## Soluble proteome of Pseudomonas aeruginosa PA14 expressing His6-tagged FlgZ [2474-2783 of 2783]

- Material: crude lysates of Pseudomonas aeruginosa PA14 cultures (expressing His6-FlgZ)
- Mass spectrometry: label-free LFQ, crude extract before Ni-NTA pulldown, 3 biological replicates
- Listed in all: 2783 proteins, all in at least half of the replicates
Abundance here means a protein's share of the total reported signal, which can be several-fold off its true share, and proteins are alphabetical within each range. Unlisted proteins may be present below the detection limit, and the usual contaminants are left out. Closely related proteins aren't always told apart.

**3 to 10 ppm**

| gene or accession | description |
| --- | --- |
| cobT | Nicotinate-nucleotide--dimethylbenzimidazole phosphoribosyltransferase |
| hslV | ATP-dependent protease subunit HslV |
| metXS | Homoserine O-succinyltransferase |
| PA14_00400 | Putative transcriptional regulator, LysR family |
| PA14_00460 |  |
| PA14_00875 |  |
| PA14_01890 |  |
| PA14_02100 | Thymidylate synthase |
| PA14_02580 |  |
| PA14_02750 | Putative transcriptional regulator |
| PA14_02770 |  |
| PA14_04490 | Methyltransferase FkbM domain-containing protein |
| PA14_11320 | DUF2796 domain-containing protein |
| PA14_11580 | Putative racemase |
| PA14_20860 | Putative Tfp pilus assembly protein FimV |
| PA14_21980 | Putative ribosomal-protein-serine acetyltransferase |
| PA14_24070 |  |
| PA14_24350 | Putative two-component system regulatory protein |
| PA14_25040 | Universal stress protein |
| PA14_27130 |  |
| PA14_30580 | Putative transcriptional regulator, LuxR family |
| PA14_30700 | histidine kinase |
| PA14_35270 | Putative cytochrome c |
| PA14_36350 | Clp protease |
| PA14_37560 |  |
| PA14_39970 |  |
| PA14_42780 | Uncharacterized protein |
| PA14_46630 | Putative phenazine biosynthesis protein |
| PA14_47910 | Putative transcriptional regulator |
| PA14_51290 |  |
| PA14_58770 |  |
| PA14_61850 |  |
| PA14_64080 |  |
| PA14_67640 | DUF4124 domain-containing protein |
| PA14_68100 | Methyltransferase domain-containing protein |
| PA14_68230 | C4-dicarboxylate transport sensor protein DctB |
| PA14_70400 | DUF4870 domain-containing protein |
| PA14_71670 | Putative membrane protein |
| rplM | Large ribosomal subunit protein uL13 |
| rplS | Large ribosomal subunit protein bL19 |

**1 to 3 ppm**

| id | description |
| --- | --- |
| atpC | ATP synthase epsilon chain |
| atpF | ATP synthase subunit b |
| dut | Deoxyuridine 5'-triphosphate nucleotidohydrolase |
| fabA | 3-hydroxydecanoyl-[acyl-carrier-protein] dehydratase |
| flgI | Flagellar P-ring protein |
| ihfA | Integration host factor subunit alpha |
| lpxK | Tetraacyldisaccharide 4'-kinase |
| mraY | Phospho-N-acetylmuramoyl-pentapeptide-transferase |
| PA14_00110 |  |
| PA14_00680 | Putative transcriptional regulator, LysR family |
| PA14_00970 | Type VI secretion system FHA domain-containing protein |
| PA14_00990 | ImpA N-terminal domain-containing protein |
| PA14_01110 | Uncharacterized protein |
| PA14_01220 | Uncharacterized protein |
| PA14_02110 | diguanylate cyclase |
| PA14_02660 | Putative transcriptional regulator, LysR family |
| PA14_03250 | DUF3375 domain-containing protein |
| PA14_03330 | Histidinol-phosphatase |
| PA14_03380 | Uncharacterized protein |
| PA14_03470 | Putative response regulator |
| PA14_03490 | Putative decarboxylase |
| PA14_04290 | Putative integral membrane protein |
| PA14_04850 | Uncharacterized protein |
| PA14_05920 | Putative membrane protein |
| PA14_05960 |  |
| PA14_06240 | Putative transcriptional regulator, LysR family |
| PA14_07280 |  |
| PA14_07340 | Putative transcriptional regulator |
| PA14_07420 | DNA mimic protein DMP19 C-terminal domain-containing protein |
| PA14_08160 |  |
| PA14_08490 | Uncharacterized protein |
| PA14_09300 |  |
| PA14_09380 | Putative transporter |
| PA14_10010 | Putative transcriptional regulator |
| PA14_10560 | DUF934 domain-containing protein |
| PA14_10630 |  |
| PA14_11190 |  |
| PA14_11310 | Putative ABC transporter, ATP-binding protein |
| PA14_12060 |  |
| PA14_12260 | Uncharacterized protein |
| PA14_12570 | Probable AsnC-family transcriptional regulator |
| PA14_15080 | Putative iron-regulated membrane protein |
| PA14_15120 | Putative membrane or periplasmic protein |
| PA14_15240 | Putative transcriptional regulator, LysR family |
| PA14_15650 | HTH araC/xylS-type domain-containing protein |
| PA14_16030 | Putative sodium/hydrogen exchanger |
| PA14_16100 | PET hydrolase/cutinase-like domain-containing protein |
| PA14_16220 |  |
| PA14_16640 | Putative lipoprotein |
| PA14_16800 | Putative efflux transmembrane protein |
| PA14_17140 |  |
| PA14_20230 |  |
| PA14_20260 | TsaA-like domain-containing protein |
| PA14_20320 |  |
| PA14_20770 | STAS-domain containing protein PA14_20770 |
| PA14_21190 | cyclic-guanylate-specific phosphodiesterase |
| PA14_21320 | Putative lysophospholipase |
| PA14_22370 | Putative signal-transduction protein |
| PA14_22550 | HTH-type transcriptional repressor PA14_22550 |
| PA14_22640 | Putative transcriptional regulator, AraC family |
| PA14_24040 |  |
| PA14_24060 |  |
| PA14_24290 |  |
| PA14_24380 | DUF7939 domain-containing protein |
| PA14_24420 | DUF58 domain-containing protein |
| PA14_24860 |  |
| PA14_25360 |  |
| PA14_25450 |  |
| PA14_26010 |  |
| PA14_26130 |  |
| PA14_26150 | Putative transcriptional regulator |
| PA14_26690 | Putative enoyl-CoA hydratase |
| PA14_26750 | DUF1446 domain-containing protein |
| PA14_27310 | Winged helix-turn-helix domain-containing protein |
| PA14_27530 | Putative transcriptional regulator, MarR family |
| PA14_27990 | exo-alpha-sialidase |
| PA14_28530 | Putative membrane protein |
| PA14_28990 | Uncharacterized protein |
| PA14_30560 | Quorum threshold expression element, QteE |
| PA14_30970 |  |
| PA14_31270 | DUF1016 domain-containing protein |
| PA14_31630 | Putative transcriptional regulator, LysR family |
| PA14_32370 | Putative DNA damage-inducible protein |
| PA14_32630 | Probable cytochrome P450 |
| PA14_32970 | Probable transcriptional regulator |
| PA14_33530 | Putative ABC transporter, periplasmic substrate-binding protein |
| PA14_33560 | High-affinity zinc uptake system protein ZnuA |
| PA14_33700 |  |
| PA14_34140 | ImpA N-terminal domain-containing protein |
| PA14_34150 |  |
| PA14_34630 |  |
| PA14_34990 | Putative TonB-dependent receptor |
| PA14_35070 | Putative transcriptional regulator, AraC family |
| PA14_36180 | Putative transcriptional regulator, LysR family |
| PA14_37190 |  |
| PA14_37220 | Putative LysR-family transcriptional regulator |
| PA14_37830 |  |
| PA14_38210 | Putative methylase |
| PA14_38220 | Putative siderophore-interacting protein |
| PA14_38570 | Putative sigma-54 dependent transcriptional regulator |
| PA14_39160 | Transcriptional regulator, LysR family |
| PA14_40220 | Putative hydrolase |
| PA14_41640 | Putative 4-hydroxy-4-methyl-2-oxoglutarate aldolase |
| PA14_41690 | Retropepsin-like aspartic endopeptidase domain-containing protein |
| PA14_42270 |  |
| PA14_44390 | Putative cytochrome c oxidase subunit |
| PA14_45190 | ATP:glycerol 3-phosphotransferase |
| PA14_45310 |  |
| PA14_45500 |  |
| PA14_45540 |  |
| PA14_45870 | Sensor protein |
| PA14_46230 |  |
| PA14_46400 |  |
| PA14_47060 | Putative short chain dehydrogenase |
| PA14_47100 |  |
| PA14_47890 | HTH cro/C1-type domain-containing protein |
| PA14_48450 | Putative peptidyl-arginine deiminase |
| PA14_48610 | asparagine synthase (glutamine-hydrolyzing) |
| PA14_50040 | Probable transcriptional regulator |
| PA14_50180 |  |
| PA14_50460 |  |
| PA14_50540 |  |
| PA14_50730 |  |
| PA14_51040 | Probable oxidoreductase |
| PA14_51080 | Putative dioxygenase |
| PA14_51170 |  |
| PA14_51190 | Thiolase C-terminal domain-containing protein |
| PA14_51830 | Probable dna-binding stress protein |
| PA14_52070 | Probable transcriptional regulator |
| PA14_53000 | Putative pterin-4-alpha-carbinolamine dehydratase |
| PA14_53090 | Probable transcriptional regulator |
| PA14_53490 | Phospholipid/glycerol acyltransferase domain-containing protein |
| PA14_53520 |  |
| PA14_53560 | Uncharacterized protein |
| PA14_54230 | ABC transporter substrate-binding protein |
| PA14_55730 | Putative transcriptional regulator, AraC family |
| PA14_56280 | diguanylate cyclase |
| PA14_56620 | Putative transcriptional regulator |
| PA14_57630 | Putative transcriptional regulator, AraC family |
| PA14_57920 |  |
| PA14_58230 | DUF2135 domain-containing protein |
| PA14_58320 | histidine kinase |
| PA14_58880 | Putative ATPase |
| PA14_59770 |  |
| PA14_59780 |  |
| PA14_60810 |  |
| PA14_60850 |  |
| PA14_60960 | DUF3015 domain-containing protein |
| PA14_61200 | Filamentous haemagglutinin FhaB/tRNA nuclease CdiA-like TPS domain-containing protein |
| PA14_61950 | Uncharacterized protein |
| PA14_62690 | Osmotically-inducible protein Y |
| PA14_63020 |  |
| PA14_63890 | Putative short-chain dehydrogenase |
| PA14_64450 |  |
| PA14_64570 |  |
| PA14_65060 | Molybdopterin oxidoreductase |
| PA14_65795 | Probable acetolactate synthase large subunit |
| PA14_65900 | Putative transcriptional regulator, TetR family |
| PA14_65960 |  |
| PA14_66140 | Uncharacterized protein |
| PA14_66650 |  |
| PA14_66980 |  |
| PA14_67130 |  |
| PA14_67170 | Putative LysR-family transcriptional regulator |
| PA14_67210 | Sel1 repeat family protein |
| PA14_68280 | TRAP transporter small permease protein |
| PA14_68550 | Putative transcriptional regulator, LysR family |
| PA14_68630 |  |
| PA14_69060 |  |
| PA14_69130 |  |
| PA14_69880 | Putative transcriptional regulator, LysR family |
| PA14_70480 | Putative endoribonuclease L-PSP |
| PA14_70850 |  |
| PA14_72110 | Uncharacterized protein |
| PA14_72390 |  |
| PA14_72500 | DUF2782 domain-containing protein |
| PA14_73150 | Putative phosphatase |
| panB1 | 3-methyl-2-oxobutanoate hydroxymethyltransferase 1 |
| ribH | 6,7-dimethyl-8-ribityllumazine synthase |
| rimM | Ribosome maturation factor RimM |
| rplI | Large ribosomal subunit protein bL9 |
| rplK | Large ribosomal subunit protein uL11 |
| rplW | Large ribosomal subunit protein uL23 |
| rplX | Large ribosomal subunit protein uL24 |
| rpmE | Large ribosomal subunit protein bL31 |
| rpsJ | Small ribosomal subunit protein uS10 |
| rpsU | Small ribosomal subunit protein bS21 |
| secB | Protein-export protein SecB |
| smpB | SsrA-binding protein |
| tatA | Sec-independent protein translocase protein TatA |
| ubiA | 4-hydroxybenzoate octaprenyltransferase |

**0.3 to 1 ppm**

| gene or accession | description |
| --- | --- |
| eco | Ecotin |
| ihfB | Integration host factor subunit beta |
| PA14_01030 | Type VI secretion system tube protein Hcp |
| PA14_04010 | Transcriptional regulator |
| PA14_04700 | Sel1 repeat family protein |
| PA14_05860 | Putative long-chain acyl-CoA thioester hydrolase family protein |
| PA14_05910 | Putative bacterial periplasmic transport system |
| PA14_06400 | Putative transcriptional regulator, LysR family |
| PA14_07355 | Carboxymuconolactone decarboxylase-like domain-containing protein |
| PA14_07800 |  |
| PA14_11750 | Probable acetyltransferase |
| PA14_11910 | MaoC-like domain-containing protein |
| PA14_13610 | Putative permease component of an ABC-type transpo |
| PA14_16380 | Putative LysR-family transcriptional regulator |
| PA14_16890 | Putative auxiliary component of ABC transporter |
| PA14_16910 | DUF4340 domain-containing protein |
| PA14_17170 |  |
| PA14_17650 | tRNA-uridine aminocarboxypropyltransferase |
| PA14_20130 |  |
| PA14_20290 |  |
| PA14_20960 | Putativ isomerase |
| PA14_22780 |  |
| PA14_27950 | Putative anti-anti-sigma factor |
| PA14_29120 | DUF748 domain-containing protein |
| PA14_29420 |  |
| PA14_29590 | Putative transcriptional regulator |
| PA14_31030 | Putative cation efflux system protein |
| PA14_31290 |  |
| PA14_31920 |  |
| PA14_33680 |  |
| PA14_33960 | Uncharacterized protein |
| PA14_34850 | Putative tRNA synthase |
| PA14_35240 | ABM domain-containing protein |
| PA14_36000 |  |
| PA14_36910 | DNA ligase (ATP) |
| PA14_39770 | Putative regulatory protein |
| PA14_40900 | Putative short-chain dehydrogenase |
| PA14_41390 |  |
| PA14_41970 | Macro domain-containing protein |
| PA14_42120 | Putative cytochrome c protein |
| PA14_42920 | Type VI secretion system baseplate subunit TssK |
| PA14_46930 |  |
| PA14_48090 |  |
| PA14_48600 | Putative AMP-binding enzyme |
| PA14_48890 | Replication initiation factor |
| PA14_49200 |  |
| PA14_49410 | Probable cold-shock protein |
| PA14_49510 |  |
| PA14_51710 |  |
| PA14_52250 |  |
| PA14_53310 | Diguanylate cyclase |
| PA14_54920 | Putative non-ribosomal peptide synthetase |
| PA14_55930 | Putative pilus assembly protein |
| PA14_56840 | Putative thiol oxidoreductase |
| PA14_57140 | Putative two-component response regulator |
| PA14_58060 |  |
| PA14_66830 |  |
| PA14_67300 |  |
| PA14_68400 |  |
| PA14_68860 |  |
| PA14_69970 |  |
| PA14_70010 | Putative endoribonuclease L-PSP family protein |
| PA14_72970 |  |
| phnW | 2-aminoethylphosphonate--pyruvate transaminase |
| pqqE | PqqA peptide cyclase |
| rpmA | Large ribosomal subunit protein bL27 |
| rpsP | Small ribosomal subunit protein bS16 |
| sutA | Transcriptional regulator SutA |

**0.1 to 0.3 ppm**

| id | description |
| --- | --- |
| clpS | ATP-dependent Clp protease adapter protein ClpS |
| hisI | Phosphoribosyl-AMP cyclohydrolase |
| PA14_24770 | DUF883 domain-containing protein |
| PA14_30160 |  |
| PA14_35740 |  |
| PA14_41650 |  |
| PA14_69810 |  |
| PA14_69840 | Putative magnesium chelatase |
| PA14_70180 |  |

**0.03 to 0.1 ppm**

| id | name |
| --- | --- |
| PA14_33810 |  |
| rpmF | Large ribosomal subunit protein bL32 |